orf19.9818 (Proteasome assembly chaperone 2), Candida albicans

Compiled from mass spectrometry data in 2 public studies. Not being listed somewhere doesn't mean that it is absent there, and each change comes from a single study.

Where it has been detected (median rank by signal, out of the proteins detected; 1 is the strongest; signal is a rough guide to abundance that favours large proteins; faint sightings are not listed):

cultured cells; #1200 of 3300 (1 study)
bone marrow-derived macrophages (Mus musculus with Candida albicans); #4100 of 9300 (1 study)

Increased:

YNB-NAG vs YNB minimal medium — Candida albicans SC5314 cells — 1.8x (n=4)